BTF3 (Transcription factor BTF3) in Chlorocebus sabaeus

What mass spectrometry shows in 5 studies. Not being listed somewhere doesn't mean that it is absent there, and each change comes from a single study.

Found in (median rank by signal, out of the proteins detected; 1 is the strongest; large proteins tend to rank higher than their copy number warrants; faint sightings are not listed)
  Vero E6 cells (Chlorocebus sabaeus with Severe acute respiratory syndrome coronavirus 2): rank 690 of 4300 (4 studies, 440 to 1800)
  COS-7 cells: rank 1200 of 7900 (1 study)
  Vero E6 cells: rank 1700 of 6100 (1 study)